Title: Mus musculus Protein arginine N-methyltransferase 1 (Prmt1) [Q9JIF0] (entries 1 to 229 of 459)

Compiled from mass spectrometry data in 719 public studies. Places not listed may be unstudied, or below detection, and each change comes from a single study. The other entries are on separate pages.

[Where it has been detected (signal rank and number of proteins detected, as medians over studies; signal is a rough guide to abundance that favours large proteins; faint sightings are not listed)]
• KPK cells [#80 of 3700 (1 study)]
• neuroblastoma tumor [#180 of 8200 (2 studies, 170 to 190)]
• anterior presomitic mesoderm [#170 of 7500 (1 study)]
• B16-F10 cells [#170 of 7400 (1 study)]
• somites [#180 of 7500 (1 study)]
• posterior presomitic mesoderm [#200 of 7400 (1 study)]
• E0771 cells [#180 of 6000 (1 study)]
• head [#190 of 5800 (1 study)]
• blood progenitor cells [#230 of 8300 (1 study)]
• muscle satellite cells [#130 of 2700 (1 study)]
• KP-1 cells [#160 of 3600 (1 study)]
• retinal progenitor cells [#190 of 4700 (1 study)]
• tail tendon [#150 of 2300 (1 study)]
• iKras PDAC cells [#260 of 5100 (1 study)]
• lung adenocarcinoma cells [#270 of 5500 (1 study)]
• neocortex [#260 of 5100 (1 study)]
• MutuDC cells [#310 of 6400 (1 study)]
• neural progenitor cells [#190 of 2400 (3 studies, 170 to 590)]
• cardiac outflow tract [#320 of 6200 (1 study)]
• cancer-associated fibroblasts [#310 of 5500 (1 study)]
• NCU10K cells [#250 of 3600 (1 study)]
• spinal cord neural stem cells [#300 of 5400 (1 study)]
• activated B cells [#370 of 7800 (2 studies, 260 to 480)]
• pancreatic cancer organoids [#300 of 5100 (1 study)]
• spermatocytes [#360 of 7000 (1 study)]
• embryonic stem cells [#300 of 5000 (25 studies, middle half 240 to 600)]
• pre-B cells [#240 of 3000 (2 studies, 230 to 240)]
• activated splenocytes [#310 of 5000 (1 study)]
• preCFU-E bone marrow progenitors [#290 of 4400 (1 study)]
• embryo head [#380 of 7400 (1 study)]
• spleen T cells [#260 of 3300 (1 study)]
• preMegE bone marrow progenitors [#290 of 4200 (1 study)]
• forebrain excitatory neurons [#310 of 4700 (1 study)]
• Hoxb8-FL cells [#230 of 2600 (1 study)]
• T-cell blasts [#300 of 4100 (1 study)]
• tenocytes [#370 of 6200 (1 study)]
• bone marrow pro/pre-B cells [#310 of 4200 (1 study)]
• natural killer cells [#320 of 4600 (2 studies, 290 to 350)]
• small cell lung cancer cells [#370 of 5700 (1 study)]
• gastruloids [#350 of 5000 (1 study)]
• CT26 cells [#240 of 2100 (1 study)]
• lymph node T cells [#440 of 7000 (1 study)]
• bEnd.3 cells [#380 of 5300 (2 studies, 320 to 450)]
• neural stem cells [#320 of 3600 (4 studies, 110 to 500)]
• inhibitory forebrain neurons [#330 of 3800 (1 study)]
• spleen B cells [#430 of 5900 (2 studies, 400 to 460)]
• thymus [#500 of 7800 (3 studies, 270 to 640)]
• embryonic fibroblasts [#400 of 4800 (26 studies, middle half 340 to 620)]
• cytotoxic T cells [#460 of 6600 (5 studies, 340 to 540)]
• ML-1 cells [#490 of 7000 (1 study)]
• spermatogonia [#460 of 5900 (2 studies, 260 to 650)]
• C2C12 myoblasts [#250 of 1700 (1 study)]
• hematopoietic progenitor cells [#490 of 6600 (1 study)]
• skin fibroblasts [#450 of 5400 (1 study)]
• fibroblasts [#490 of 6400 (2 studies, 300 to 680)]
• cortical cultures (Mus musculus with Human alphaherpesvirus 1) [#400 of 4100 (1 study)]
• embryonic cerebral cortex [#510 of 6200 (2 studies, 240 to 780)]
• neural retina [#510 of 6200 (2 studies, 460 to 570)]
• LLC cells [#480 of 5500 (1 study)]
• ovary [#540 of 6900 (2 studies, 500 to 580)]
• CD8+ T cells [#530 of 6500 (14 studies, middle half 290 to 780)]
• NSC-34 cells [#530 of 6300 (1 study)]
• IMG microglial cells [#590 of 7700 (2 studies, 510 to 670)]
• calvarial osteoblasts [#470 of 4800 (1 study)]
• kidney medullary cells [#440 of 4200 (1 study)]
• lens [#380 of 3100 (2 studies, 350 to 410)]
• peritoneal mast cells [#470 of 4700 (1 study)]
• pluripotent stem cells [#590 of 7000 (1 study)]
• Hepa 1-6 cells [#560 of 6100 (2 studies, 530 to 590)]
• T cells [#510 of 5100 (4 studies, 450 to 800)]
• GT1-7 cells [#440 of 3700 (1 study)]
• Hoxb8 progenitor cells [#500 of 4800 (1 study)]
• AML12 cells [#470 of 4100 (3 studies, 200 to 650)]
• Pfa1 cells [#470 of 4100 (1 study)]
• marginal zone B cells [#520 of 4900 (1 study)]
• splenic marginal zone B cells [#520 of 4900 (1 study)]
• mini-oocytes [#590 of 6000 (1 study)]
• mammary tumor cells [#400 of 2800 (2 studies, 190 to 610)]
• granulosa cells [#440 of 3200 (1 study)]
• Th2 cells [#660 of 7200 (2 studies, 590 to 720)]
• cortical cultures [#510 of 4200 (1 study)]
• fetal liver HSPCs [#480 of 3800 (1 study)]
• B16 cells [#590 of 5600 (1 study)]
• cortico-hippocampal neurons [#490 of 3800 (1 study)]
• spinal cord stem cell cultures [#580 of 4900 (1 study)]
• lymph node fibroblastic reticular cells [#440 of 2800 (1 study)]
• CD4+ T cells [#650 of 6100 (9 studies, middle half 460 to 770)]
• activated T cells [#400 of 2300 (1 study)]
• CLU177 cells [#540 of 4100 (1 study)]
• lung tumor-derived cells [#360 of 1800 (1 study)]
• intestinal organoids [#580 of 4600 (3 studies, 530 to 1400)]
• NIH-3T3 cells [#570 of 4300 (9 studies, middle half 380 to 660)]
• spleen [#680 of 6100 (13 studies, middle half 520 to 950)]
• B cells [#680 of 6000 (3 studies, 430 to 700)]
• preosteoclasts [#650 of 5600 (1 study)]
• round spermatids [#690 of 6100 (2 studies, 630 to 750)]
• cultured microglia [#740 of 7000 (1 study)]
• muscle stem cells [#680 of 5900 (2 studies, 180 to 1200)]
• RAW264.7 cells (Mus musculus with Streptococcus suis) [#470 of 2800 (1 study)]
• glomeruli [#890 of 9700 (1 study)]
• mIMCD-3 cells [#650 of 5100 (2 studies, 620 to 670)]
• MPC3 cells [#460 of 2500 (1 study)]
• reprogrammed hepatocytes [#570 of 3800 (1 study)]
• spinal cord macrophages [#840 of 8400 (1 study)]
• LM3 cells [#700 of 5800 (1 study)]
• BV-2 cells [#720 of 6000 (5 studies, 340 to 790)]
• pancreatic cancer cells [#810 of 7100 (1 study)]
• cortical neurons (Mus musculus with West Nile virus) [#670 of 4800 (1 study)]
• cortical neurons [#680 of 4900 (9 studies, middle half 650 to 740)]
• microglia [#730 of 5600 (10 studies, middle half 520 to 960)]
• N9 microglia [#780 of 6300 (1 study)]
• testis [#720 of 5500 (8 studies, middle half 660 to 830)]
• Ba/F3 cells [#690 of 4900 (3 studies, 360 to 940)]
• cortical thymic epithelial cells [#530 of 2900 (1 study)]
• small intestine [#710 of 5200 (3 studies, 510 to 1300)]
• primary neurons [#950 of 9200 (1 study)]
• Y1 cells [#600 of 3400 (1 study)]
• C2C12 myotubes [#630 of 3800 (3 studies, 500 to 1500)]
• MEF cells [#750 of 5100 (1 study)]
• C2C12 cells [#900 of 7200 (1 study)]
• immortalized macrophages [#760 of 4900 (1 study)]
• CGR8 cells [#850 of 6000 (1 study)]
• naive CD8+ T cells [#760 of 4700 (2 studies, 520 to 980)]
• γδT17 cells [#860 of 6100 (1 study)]
• primary myoblasts [#780 of 5000 (2 studies, 360 to 1200)]
• diaphragm [#870 of 6100 (1 study)]
• pericytes [#790 of 5000 (1 study)]
• AML cells [#840 of 5600 (1 study)]
• orthotopic ovarian tumor [#340 of 930 (1 study)]
• peritoneal exudate cells [#780 of 4700 (1 study)]
• cortical astrocytes [#700 of 3900 (2 studies, 550 to 860)]
• splenic red pulp macrophages [#910 of 6400 (1 study)]
• skin [#850 of 5500 (2 studies, 710 to 990)]
• hematopoietic stem cells [#450 of 1500 (3 studies, 320 to 1200)]
• immortalized bone marrow-derived macrophages [#830 of 5100 (3 studies, 350 to 1900)]
• 3T3-L1 adipocytes [#640 of 3000 (1 study)]
• Neuro-2a cells [#990 of 6900 (3 studies, 220 to 1100)]
• hepatoma cells [#1100 of 8600 (1 study)]
• lung tumor [#910 of 5500 (1 study)]
• ileum [#760 of 3800 (2 studies, 330 to 1200)]
• podocytes [#910 of 5500 (2 studies, 380 to 1400)]
• Th17 cells [#830 of 4600 (2 studies, 640 to 1000)]
• cultured hippocampal neurons [#830 of 4400 (1 study)]
• peritoneal macrophages [#1000 of 6800 (1 study)]
• prefrontal cortex [#940 of 5600 (4 studies, 680 to 1500)]
• midbrain [#890 of 5100 (1 study)]
• bone marrow neutrophils [#770 of 3700 (4 studies, 420 to 1300)]
• brainstem [#900 of 5000 (2 studies, 700 to 1100)]
• blastocyst [#840 of 4200 (5 studies, 510 to 2800)]
• blood basophils [#820 of 3700 (1 study)]
• retina [#910 of 4500 (11 studies, middle half 850 to 1100)]
• olfactory bulb [#940 of 4800 (2 studies, 860 to 1000)]
• paw skin [#1100 of 6900 (2 studies, 1100 to 1200)]
• large intestine [#1200 of 7300 (1 study)]
• muscle [#820 of 3500 (2 studies, 790 to 850)]
• J774A.1 cells [#1100 of 5900 (1 study)]
• osteoclasts [#810 of 3400 (1 study)]
• hippocampal neurons [#1200 of 7300 (2 studies, 860 to 1500)]
• morula [#690 of 2400 (4 studies, 470 to 1700)]
• peripheral nerve [#760 of 2900 (1 study)]
• nucleus pulposus [#930 of 4300 (1 study)]
• jejunum [#1100 of 5400 (3 studies, 1000 to 1400)]
• bone marrow monocytes [#920 of 4100 (1 study)]
• bone marrow-derived macrophages [#1000 of 4800 (10 studies, middle half 930 to 1200)]
• liver sinusoidal endothelial cells [#1200 of 6500 (1 study)]
• naive CD4+ T cells [#850 of 3500 (4 studies, 530 to 960)]
• thoracic aorta [#1300 of 7900 (1 study)]
• cortex [#950 of 4200 (3 studies, 930 to 3800)]
• hippocampal graft (Homo sapiens with Mus musculus) [#1300 of 7600 (1 study)]
• activated CD4+ T cells [#1000 of 4600 (2 studies, 780 to 1200)]
• cortical GFP-negative cells [#920 of 3900 (2 studies, 910 to 940)]
• forebrain [#1300 of 7600 (1 study)]
• nucleus accumbens [#910 of 3600 (2 studies, 840 to 980)]
• lung fibroblasts [#1300 of 7100 (1 study)]
• splenic CD4+ T cells [#630 of 1700 (1 study)]
• ventral tegmental area [#870 of 3200 (1 study)]
• dentate gyrus granule cell layer [#940 of 3700 (1 study)]
• rod photoreceptors [#500 of 1100 (1 study)]
• cerebellum [#1200 of 5700 (8 studies, middle half 970 to 1500)]
• lens fiber cells [#760 of 2300 (1 study)]
• liver endothelial cells [#1000 of 4100 (1 study)]
• leukemia stem cells [#1200 of 6100 (2 studies, 470 to 2000)]
• kidney glomerulus [#1500 of 8800 (1 study)]
• pancreatic epithelial cells [#1200 of 5400 (1 study)]
• reticulocytes [#720 of 2000 (1 study)]
• pancreatic islets [#1200 of 5700 (6 studies, 500 to 1600)]
• lung neutrophils [#1000 of 4000 (2 studies, 880 to 1200)]
• bone marrow [#1100 of 4400 (4 studies, 980 to 1600)]
• RAW264.7 cells [#1200 of 5300 (3 studies, 680 to 1300)]
• colon (Mus musculus with Citrobacter rodentium) [#1100 of 4700 (1 study)]
• embryo [#1200 of 5400 (2 studies, 230 to 2200)]
• 8-cell embryo [#810 of 2400 (3 studies, 800 to 2000)]
• Pfa1 embryonic fibroblasts [#730 of 1900 (1 study)]
• bone marrow stromal cells [#480 of 800 (1 study)]
• LSK hematopoietic stem and progenitor cells [#660 of 1500 (1 study)]
• back skin [#1000 of 3600 (1 study)]
• brain [#1200 of 5000 (42 studies, middle half 970 to 1600)]
• spinal cord [#1000 of 3500 (3 studies, 1000 to 1600)]
• cerebral cortex [#1300 of 5600 (12 studies, middle half 1000 to 1500)]
• stomach [#1500 of 7700 (3 studies, 920 to 2200)]
• hippocampus [#1200 of 4400 (35 studies, middle half 980 to 1400)]
• synovial fluid [#780 of 2000 (1 study)]
• tibialis anterior muscle [#870 of 2400 (2 studies, 630 to 1100)]
• cardiac endothelial cells [#820 of 2100 (1 study)]
• suprachiasmatic nucleus [#690 of 1500 (1 study)]
• back skin dermis [#780 of 1900 (1 study)]
• quadriceps muscle [#1100 of 4000 (3 studies, 1100 to 2100)]
• distal colon [#1400 of 6000 (1 study)]
• glomerular endothelial cells [#1200 of 4000 (1 study)]
• BMA3.1A7 cells [#1400 of 5500 (1 study)]
• rectus femoris muscle [#950 of 2700 (1 study)]
• lineage-negative bone marrow cells [#1200 of 4000 (1 study)]
• forepaw [#1100 of 3500 (1 study)]
• mesangial cells [#1100 of 3500 (1 study)]
• MH22a cells [#1500 of 6300 (1 study)]
• soleus muscle [#1300 of 4500 (6 studies, 920 to 1600)]
• cortical projection neurons [#710 of 1400 (1 study)]
• blood plasma [#920 of 2400 (1 study)]
• ear dermis [#840 of 2000 (1 study)]
• left atrium [#1400 of 5300 (2 studies, 1300 to 1400)]
• Paneth cells [#1300 of 4600 (1 study)]
• cone photoreceptors [#640 of 1100 (1 study)]
• colon epithelial cells [#1500 of 5800 (4 studies, 290 to 2200)]
• skeletal muscle [#1100 of 3500 (14 studies, middle half 1100 to 1400)]
• bone marrow-derived dendritic cells [#1100 of 3200 (1 study)]
• aortic root [#960 of 2400 (1 study)]
• MIN6 cells [#1500 of 5600 (2 studies, 1000 to 1900)]
• alveolar type 2 cells [#1200 of 3700 (1 study)]
• gonadal adipose tissue [#1600 of 6400 (1 study)]